**LOC123046778 (Aminomethyltransferase) in Triticum aestivum [A0A3B6CFK1]**

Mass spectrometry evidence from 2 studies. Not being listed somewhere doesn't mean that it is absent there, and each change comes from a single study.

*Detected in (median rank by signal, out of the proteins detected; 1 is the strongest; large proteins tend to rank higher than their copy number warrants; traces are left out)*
• leaf	rank 11 of 4100 (1 study)
• root	rank 1400 of 6100 (1 study)

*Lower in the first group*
• drought (20% PEG-6000, 8 days) vs control — leaves of hydroponically grown wheat seedlings (cultivar Leningradskaya 6) — 1.3-fold (n=3)